chr3 – Chitin synthase regulatory factor 3, Schizosaccharomyces pombe

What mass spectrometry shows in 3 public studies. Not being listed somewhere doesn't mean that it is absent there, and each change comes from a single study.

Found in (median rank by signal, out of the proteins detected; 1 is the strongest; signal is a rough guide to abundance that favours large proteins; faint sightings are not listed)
- cultured cells | #1800 of 3600 (1 study)

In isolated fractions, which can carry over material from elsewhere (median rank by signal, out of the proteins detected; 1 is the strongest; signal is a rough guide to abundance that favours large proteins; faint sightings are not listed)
- cultured cells, culture medium | #640 of 2800 (1 study)

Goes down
- phosphate-free medium for 24 h vs before starvation — Schizosaccharomyces pombe whole-cell lysates — 1.3x